**Chlorocebus sabaeus NAF1 (Nuclear assembly factor 1 ribonucleoprotein) [A0A0D9S1V6]**

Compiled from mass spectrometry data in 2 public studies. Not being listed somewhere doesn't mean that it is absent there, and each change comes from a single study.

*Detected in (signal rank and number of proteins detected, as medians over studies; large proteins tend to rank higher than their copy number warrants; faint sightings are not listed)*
- Vero E6 cells [rank 3400 of 6100 (1 study)]
- Vero E6 cells (Chlorocebus sabaeus with Severe acute respiratory syndrome coronavirus 2) [rank 3500 of 6100 (1 study)]
- COS-7 cells [rank 5200 of 7900 (1 study)]